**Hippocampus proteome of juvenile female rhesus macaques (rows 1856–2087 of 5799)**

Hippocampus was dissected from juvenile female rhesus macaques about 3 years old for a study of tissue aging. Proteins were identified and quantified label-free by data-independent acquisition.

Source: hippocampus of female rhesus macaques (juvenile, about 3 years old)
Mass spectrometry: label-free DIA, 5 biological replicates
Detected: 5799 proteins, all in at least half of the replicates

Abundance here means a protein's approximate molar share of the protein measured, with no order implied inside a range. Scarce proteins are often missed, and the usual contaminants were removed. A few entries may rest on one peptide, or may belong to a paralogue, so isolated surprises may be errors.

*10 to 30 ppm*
{"gene_or_accession": "A0A1D5Q0R1", "protein": ""}
{"gene_or_accession": "A0A1D5Q5U2", "protein": ""}
{"gene_or_accession": "A0A1D5Q656", "protein": ""}
{"gene_or_accession": "A0A1D5Q8T7", "protein": ""}
{"gene_or_accession": "A0A1D5Q933", "protein": ""}
{"gene_or_accession": "A0A1D5Q9I3", "protein": ""}
{"gene_or_accession": "A0A1D5Q9P4", "protein": ""}
{"gene_or_accession": "A0A1D5Q9Z0", "protein": ""}
{"gene_or_accession": "A0A1D5QBY3", "protein": ""}
{"gene_or_accession": "A0A1D5QC65", "protein": ""}
{"gene_or_accession": "A0A1D5QDU0", "protein": ""}
{"gene_or_accession": "A0A1D5QED4", "protein": ""}
{"gene_or_accession": "A0A1D5QGA7", "protein": ""}
{"gene_or_accession": "A0A1D5QYV1", "protein": ""}
{"gene_or_accession": "A0A1D5R483", "protein": ""}
{"gene_or_accession": "A0A1D5R698", "protein": ""}
{"gene_or_accession": "A0A1D5R9F9", "protein": ""}
{"gene_or_accession": "A0A1D5RHY7", "protein": ""}
{"gene_or_accession": "A0A1D5RJA5", "protein": ""}
{"gene_or_accession": "A0A1D5RJS8", "protein": ""}
{"gene_or_accession": "ABCE1", "protein": "ATP-binding cassette sub-family E member 1"}
{"gene_or_accession": "ABHD11", "protein": "sn-1-specific diacylglycerol lipase ABHD11"}
{"gene_or_accession": "ABHD16A", "protein": "Phosphatidylserine lipase ABHD16A"}
{"gene_or_accession": "ACP2", "protein": "Lysosomal acid phosphatase"}
{"gene_or_accession": "ACSBG1", "protein": "Long-chain-fatty-acid--CoA ligase ACSBG1"}
{"gene_or_accession": "ADSL", "protein": "Adenylosuccinate lyase"}
{"gene_or_accession": "AK2", "protein": "Adenylate kinase 2, mitochondrial"}
{"gene_or_accession": "AKR1A1", "protein": "Aldo-keto reductase family 1 member A1"}
{"gene_or_accession": "ALDH1L1", "protein": "10-formyltetrahydrofolate dehydrogenase"}
{"gene_or_accession": "ANKFY1", "protein": "Rabankyrin-5"}
{"gene_or_accession": "AQP3", "protein": "Aquaporin-3"}
{"gene_or_accession": "ARF6", "protein": "ADP-ribosylation factor 6"}
{"gene_or_accession": "ARFGEF3", "protein": "ARFGEF family member 3"}
{"gene_or_accession": "ATAD3A", "protein": "ATPase family AAA domain-containing protein 3B"}
{"gene_or_accession": "ATG3", "protein": "Ubiquitin-like-conjugating enzyme ATG3"}
{"gene_or_accession": "ATP1B3", "protein": "Sodium/potassium-transporting ATPase subunit beta"}
{"gene_or_accession": "ATXN10", "protein": "Ataxin-10"}
{"gene_or_accession": "BCKDHB", "protein": "3-methyl-2-oxobutanoate dehydrogenase (2-methylpropanoyl-transferring)"}
{"gene_or_accession": "BCO2", "protein": "Carotenoid-cleaving dioxygenase, mitochondrial"}
{"gene_or_accession": "BOLA1", "protein": "BolA-like protein 1"}
{"gene_or_accession": "BOLA2B", "protein": "BolA-like protein 2"}
{"gene_or_accession": "C1H1orf198", "protein": "Chromosome 1 C1orf198 homolog"}
{"gene_or_accession": "C1QL3", "protein": "Complement C1q like 3"}
{"gene_or_accession": "C7orf44", "protein": "Cytochrome c oxidase assembly factor 1 homolog"}
{"gene_or_accession": "CAB39", "protein": "Calcium-binding protein 39"}
{"gene_or_accession": "CACNA2D3", "protein": "Calcium voltage-gated channel auxiliary subunit alpha2delta 3"}
{"gene_or_accession": "CACNB1", "protein": "Voltage-dependent L-type calcium channel subunit beta-1"}
{"gene_or_accession": "CACNB4", "protein": "Calcium voltage-gated channel auxiliary subunit beta 4"}
{"gene_or_accession": "CALD1", "protein": "Caldesmon isoform 5"}
{"gene_or_accession": "CCAR2", "protein": "Cell cycle and apoptosis regulator 2"}
{"gene_or_accession": "CDC42BPB", "protein": "Serine/threonine-protein kinase MRCK beta"}
{"gene_or_accession": "CEP170", "protein": "Centrosomal protein 170"}
{"gene_or_accession": "CES1", "protein": "Carboxylic ester hydrolase"}
{"gene_or_accession": "CLNS1A", "protein": "Methylosome subunit pICln"}
{"gene_or_accession": "COL4A2", "protein": "Collagen type IV alpha 2 chain"}
{"gene_or_accession": "COQ8A", "protein": "Atypical kinase COQ8A, mitochondrial"}
{"gene_or_accession": "CORO7", "protein": "Coronin"}
{"gene_or_accession": "COX1", "protein": "Cytochrome c oxidase subunit 1"}
{"gene_or_accession": "CRYZ", "protein": "Quinone oxidoreductase"}
{"gene_or_accession": "DGKZ", "protein": "Diacylglycerol kinase"}
{"gene_or_accession": "DHRS11", "protein": "Dehydrogenase/reductase SDR family member 11"}
{"gene_or_accession": "DHX15", "protein": "ATP-dependent RNA helicase DHX15"}
{"gene_or_accession": "EARS2", "protein": "Nondiscriminating glutamyl-tRNA synthetase EARS2, mitochondrial"}
{"gene_or_accession": "EGK_00034", "protein": "Huntingtin"}
{"gene_or_accession": "EGK_01019", "protein": "G-protein coupled receptors family 1 profile domain-containing protein"}
{"gene_or_accession": "EGK_03034", "protein": "PRKCA-binding protein"}
{"gene_or_accession": "EGK_04130", "protein": "Thioredoxin reductase 1, cytoplasmic"}
{"gene_or_accession": "EGK_06487", "protein": "Eukaryotic translation initiation factor 4 gamma 2"}
{"gene_or_accession": "EGK_07278", "protein": "K Homology domain-containing protein"}
{"gene_or_accession": "EGK_07498", "protein": "Endoplasmic reticulum resident protein 44"}
{"gene_or_accession": "EGK_08204", "protein": "Shisa N-terminal domain-containing protein"}
{"gene_or_accession": "EGK_09117", "protein": "small monomeric GTPase"}
{"gene_or_accession": "EGK_10349", "protein": "Armadillo repeat-containing protein 6"}
{"gene_or_accession": "EGK_12517", "protein": "Serine/threonine-protein phosphatase CPPED1"}
{"gene_or_accession": "EGK_12957", "protein": "Peptidase S1 domain-containing protein"}
{"gene_or_accession": "EGK_13094", "protein": "L-type amino acid transporter 1"}
{"gene_or_accession": "EGK_13111", "protein": "Adenine phosphoribosyltransferase"}
{"gene_or_accession": "EGK_13649", "protein": "Argininosuccinate lyase"}
{"gene_or_accession": "EGK_15245", "protein": "Nesprin-1"}
{"gene_or_accession": "EGK_15679", "protein": "Proton-coupled zinc antiporter SLC30A9, mitochondrial"}
{"gene_or_accession": "EGK_18995", "protein": "Armadillo repeat-containing protein 1"}
{"gene_or_accession": "EIF3F", "protein": "Eukaryotic translation initiation factor 3 subunit F"}
{"gene_or_accession": "EIF3I", "protein": "Eukaryotic translation initiation factor 3 subunit I"}
{"gene_or_accession": "EIPR1", "protein": "EARP and GARP complex-interacting protein 1"}
{"gene_or_accession": "ELOC", "protein": "Elongin-C"}
{"gene_or_accession": "ENDOD1", "protein": "Endonuclease domain containing 1"}
{"gene_or_accession": "EPB41", "protein": "Protein 4.1"}
{"gene_or_accession": "EPHX2", "protein": "Bifunctional epoxide hydrolase 2"}
{"gene_or_accession": "ERGIC1", "protein": "Endoplasmic reticulum-Golgi intermediate compartment protein"}
{"gene_or_accession": "ERI3", "protein": "ERI1 exoribonuclease 3"}
{"gene_or_accession": "ESYT1", "protein": "Extended synaptotagmin-1"}
{"gene_or_accession": "ETFDH", "protein": "Electron transfer flavoprotein-ubiquinone oxidoreductase"}
{"gene_or_accession": "ETHE1", "protein": "Persulfide dioxygenase ETHE1, mitochondrial"}
{"gene_or_accession": "F6QTW0", "protein": ""}
{"gene_or_accession": "F6T360", "protein": ""}
{"gene_or_accession": "F6UGL5", "protein": ""}
{"gene_or_accession": "F6W1J6", "protein": ""}
{"gene_or_accession": "F6YH87", "protein": ""}
{"gene_or_accession": "F6YW79", "protein": ""}
{"gene_or_accession": "F6ZGX8", "protein": ""}
{"gene_or_accession": "F7CM14", "protein": ""}
{"gene_or_accession": "F7CNH3", "protein": ""}
{"gene_or_accession": "F7D0N2", "protein": ""}
{"gene_or_accession": "F7DMD8", "protein": ""}
{"gene_or_accession": "F7FET2", "protein": ""}
{"gene_or_accession": "F7GJF0", "protein": ""}
{"gene_or_accession": "F7GVL8", "protein": ""}
{"gene_or_accession": "F7H5B5", "protein": ""}
{"gene_or_accession": "F7HTP1", "protein": ""}
{"gene_or_accession": "FAM98A", "protein": "Family with sequence similarity 98 member A"}
{"gene_or_accession": "FGF12", "protein": "Fibroblast growth factor"}
{"gene_or_accession": "FGFR1OP2", "protein": "FGFR1 onco partner 2"}
{"gene_or_accession": "FIBP", "protein": "FGF1 intracellular binding protein"}
{"gene_or_accession": "G6PD", "protein": "Glucose-6-phosphate 1-dehydrogenase"}
{"gene_or_accession": "G7NC63", "protein": ""}
{"gene_or_accession": "GABRA1", "protein": "Gamma-aminobutyric acid receptor subunit alpha-1"}
{"gene_or_accession": "GAS7", "protein": "Growth arrest-specific protein 7"}
{"gene_or_accession": "GDAP1L1", "protein": "Ganglioside induced differentiation associated protein 1 like 1"}
{"gene_or_accession": "GFUS", "protein": "GDP-L-fucose synthase"}
{"gene_or_accession": "GMPS", "protein": "GMP synthase [glutamine-hydrolyzing]"}
{"gene_or_accession": "GNL2", "protein": "Nucleolar GTP-binding protein 2"}
{"gene_or_accession": "GNPDA1", "protein": "Glucosamine-6-phosphate isomerase"}
{"gene_or_accession": "GSTK1", "protein": "Glutathione S-transferase kappa"}
{"gene_or_accession": "H9FRH3", "protein": ""}
{"gene_or_accession": "H9FU37", "protein": ""}
{"gene_or_accession": "H9G2J7", "protein": ""}
{"gene_or_accession": "HCN1", "protein": "Hyperpolarization activated cyclic nucleotide gated potassium channel 1"}
{"gene_or_accession": "HNRNPA0", "protein": "Heterogeneous nuclear ribonucleoprotein A0"}
{"gene_or_accession": "HSDL1", "protein": "Inactive hydroxysteroid dehydrogenase-like protein 1"}
{"gene_or_accession": "IGSF21", "protein": "Immunoglobulin superfamily member 21"}
{"gene_or_accession": "ISCA1", "protein": "Iron-sulfur cluster assembly 1 homolog, mitochondrial"}
{"gene_or_accession": "KCTD4", "protein": "Potassium channel tetramerization domain containing 4"}
{"gene_or_accession": "KLC2", "protein": "Kinesin light chain"}
{"gene_or_accession": "KPNA3", "protein": "Importin subunit alpha"}
{"gene_or_accession": "KYAT3", "protein": "Kynurenine--oxoglutarate transaminase 3"}
{"gene_or_accession": "LARS", "protein": "Leucine--tRNA ligase, cytoplasmic"}
{"gene_or_accession": "LCMT1", "protein": "Leucine carboxyl methyltransferase 1"}
{"gene_or_accession": "LMNB1", "protein": "Lamin B1"}
{"gene_or_accession": "LOC100430373", "protein": "Peptidyl-prolyl cis-trans isomerase"}
{"gene_or_accession": "LOC703365", "protein": "Heterogeneous nuclear ribonucleoprotein H2"}
{"gene_or_accession": "LOC715687", "protein": "Phosphoserine phosphatase"}
{"gene_or_accession": "LOC715954", "protein": "Ig-like domain-containing protein"}
{"gene_or_accession": "LSM3", "protein": "U6 snRNA-associated Sm-like protein LSm3"}
{"gene_or_accession": "MARK2", "protein": "Serine/threonine-protein kinase MARK2"}
{"gene_or_accession": "MCUR1", "protein": "Mitochondrial calcium uniporter regulator 1"}
{"gene_or_accession": "ME1", "protein": "Malic enzyme"}
{"gene_or_accession": "MFF", "protein": "Mitochondrial fission factor"}
{"gene_or_accession": "MRRF", "protein": "Ribosome-recycling factor, mitochondrial"}
{"gene_or_accession": "MTFR1L", "protein": "Mitochondrial fission regulator"}
{"gene_or_accession": "MTSS1L", "protein": "MTSS1-like protein"}
{"gene_or_accession": "MYEF2", "protein": "Myelin expression factor 2"}
{"gene_or_accession": "NAPEPLD", "protein": "N-acyl-phosphatidylethanolamine-hydrolyzing phospholipase D"}
{"gene_or_accession": "NDUFA1", "protein": "NADH dehydrogenase [ubiquinone] 1 alpha subcomplex subunit 1"}
{"gene_or_accession": "NECTIN1", "protein": "Nectin-1"}
{"gene_or_accession": "NID1", "protein": "Nidogen-1"}
{"gene_or_accession": "NIF3L1", "protein": "NIF3-like protein 1"}
{"gene_or_accession": "NISCH", "protein": "Nischarin"}
{"gene_or_accession": "NONO", "protein": "Non-POU domain-containing octamer-binding protein"}
{"gene_or_accession": "OSBP", "protein": "Oxysterol-binding protein"}
{"gene_or_accession": "OSBPL2", "protein": "Oxysterol-binding protein"}
{"gene_or_accession": "PABPC4", "protein": "Polyadenylate-binding protein"}
{"gene_or_accession": "PAICS", "protein": "Bifunctional phosphoribosylaminoimidazole carboxylase/phosphoribosylaminoimidazole succinocarboxamide synthetase"}
{"gene_or_accession": "PAK2", "protein": "non-specific serine/threonine protein kinase"}
{"gene_or_accession": "PDCD10", "protein": "Programmed cell death 10"}
{"gene_or_accession": "PDE6D", "protein": "Retinal rod rhodopsin-sensitive cGMP 3',5'-cyclic phosphodiesterase subunit delta"}
{"gene_or_accession": "PHACTR1", "protein": "Phosphatase and actin regulator"}
{"gene_or_accession": "PIP4K2B", "protein": "1-phosphatidylinositol-5-phosphate 4-kinase"}
{"gene_or_accession": "PIP4K2C", "protein": "Phosphatidylinositol 5-phosphate 4-kinase type-2 gamma"}
{"gene_or_accession": "PKP4", "protein": "Plakophilin 4"}
{"gene_or_accession": "PLXNA1", "protein": "Plexin-A1"}
{"gene_or_accession": "PNMA2", "protein": "PNMA family member 2"}
{"gene_or_accession": "PPM1A", "protein": "Protein phosphatase 1A"}
{"gene_or_accession": "PPM1H", "protein": "Protein phosphatase, Mg2+/Mn2+ dependent 1H"}
{"gene_or_accession": "PREB", "protein": "Prolactin regulatory element-binding protein"}
{"gene_or_accession": "PRPSAP1", "protein": "Phosphoribosyl pyrophosphate synthase-associated protein 1"}
{"gene_or_accession": "PRR36", "protein": "Proline rich 36"}
{"gene_or_accession": "PRUNE2", "protein": "Protein prune homolog 2"}
{"gene_or_accession": "PSIP1", "protein": "PC4 and SFRS1-interacting protein"}
{"gene_or_accession": "PSMD7", "protein": "26S proteasome non-ATPase regulatory subunit 7"}
{"gene_or_accession": "PTCD3", "protein": "Small ribosomal subunit protein mS39"}
{"gene_or_accession": "Q8WMG6", "protein": "Neuroligin 2"}
{"gene_or_accession": "QKI", "protein": "KH domain-containing RNA-binding protein QKI"}
{"gene_or_accession": "RAB12", "protein": "Ras-related protein Rab-12"}
{"gene_or_accession": "RAB23", "protein": "RAB23, member RAS onco family"}
{"gene_or_accession": "RABL6", "protein": "RAB, member RAS onco family like 6"}
{"gene_or_accession": "RARS1", "protein": "Arginine--tRNA ligase, cytoplasmic"}
{"gene_or_accession": "RBM8A", "protein": "RNA-binding protein 8A"}
{"gene_or_accession": "RELCH", "protein": "RAB11-binding protein RELCH"}
{"gene_or_accession": "RPL4", "protein": "Large ribosomal subunit protein uL4"}
{"gene_or_accession": "RPL5", "protein": "Large ribosomal subunit protein uL18"}
{"gene_or_accession": "RPL7A", "protein": "60S ribosomal protein L7a"}
{"gene_or_accession": "RTCB", "protein": "RNA-splicing ligase RtcB homolog"}
{"gene_or_accession": "SACM1L", "protein": "Phosphatidylinositol-3-phosphatase SAC1"}
{"gene_or_accession": "SCG3", "protein": "Secretogranin-3"}
{"gene_or_accession": "SEC24C", "protein": "SEC24 homolog C, COPII coat complex component"}
{"gene_or_accession": "SH2B1", "protein": "Calcium-transporting ATPase"}
{"gene_or_accession": "SH3BP1", "protein": "SH3 domain binding protein 1"}
{"gene_or_accession": "SHMT2", "protein": "Serine hydroxymethyltransferase"}
{"gene_or_accession": "SLC25A27", "protein": "Mitochondrial uncoupling protein 4"}
{"gene_or_accession": "SLC25A46", "protein": "Mitochondrial outer membrane protein SLC25A46"}
{"gene_or_accession": "SLC39A3", "protein": "DIRAS family GTPase 1"}
{"gene_or_accession": "SLIT2", "protein": "Slit homolog 2 protein"}
{"gene_or_accession": "SNX5", "protein": "Sorting nexin"}
{"gene_or_accession": "SORBS1", "protein": "Sorbin and SH3 domain containing 1"}
{"gene_or_accession": "SORBS2", "protein": "Sorbin and SH3 domain containing 2"}
{"gene_or_accession": "SORT1", "protein": "Sortilin"}
{"gene_or_accession": "SPAG9", "protein": "C-Jun-amino-terminal kinase-interacting protein 4"}
{"gene_or_accession": "SPTBN4", "protein": "Spectrin beta chain, brain 3 isoform sigma5"}
{"gene_or_accession": "SRP14", "protein": "Signal recognition particle 14 kDa protein"}
{"gene_or_accession": "SSBP1", "protein": "Single-stranded DNA-binding protein, mitochondrial"}
{"gene_or_accession": "SSR1", "protein": "Translocon-associated protein subunit alpha"}
{"gene_or_accession": "SYT5", "protein": "Synaptotagmin-5"}
{"gene_or_accession": "THEM4", "protein": "Acyl-coenzyme A thioesterase THEM4"}
{"gene_or_accession": "TJP2", "protein": "Tight junction protein 2"}
{"gene_or_accession": "TMED9", "protein": "Transmembrane emp24 domain-containing protein 9"}
{"gene_or_accession": "TMEM35A", "protein": "Novel acetylcholine receptor chaperone"}
{"gene_or_accession": "TMPO", "protein": "Thymopoietin"}
{"gene_or_accession": "TNRC18", "protein": "Trinucleotide repeat containing 18"}
{"gene_or_accession": "TPD52L2", "protein": "TPD52 like 2"}
{"gene_or_accession": "TTR", "protein": "Transthyretin"}
{"gene_or_accession": "UBA6", "protein": "Ubiquitin-like modifier-activating enzyme 6"}
{"gene_or_accession": "UBE2D4", "protein": "E2 ubiquitin-conjugating enzyme"}
{"gene_or_accession": "UBE2O", "protein": "(E3-independent) E2 ubiquitin-conjugating enzyme"}
{"gene_or_accession": "UPF1", "protein": "Regulator of nonsense transcripts 1"}
{"gene_or_accession": "USP15", "protein": "Ubiquitin carboxyl-terminal hydrolase"}
{"gene_or_accession": "USP34", "protein": "Ubiquitin carboxyl-terminal hydrolase 34"}
{"gene_or_accession": "VPS13A", "protein": "Vacuolar protein sorting 13 homolog A"}
{"gene_or_accession": "VPS51", "protein": "Vacuolar protein sorting-associated protein 51 homolog"}
{"gene_or_accession": "VPS52", "protein": "Vacuolar protein sorting-associated protein 52 homolog"}
{"gene_or_accession": "WDR44", "protein": "WD repeat-containing protein 44"}
{"gene_or_accession": "XRN1", "protein": "5'-3' exoribonuclease 1"}
{"gene_or_accession": "ZC2HC1A", "protein": "Zinc finger C2HC domain-containing protein 1A"}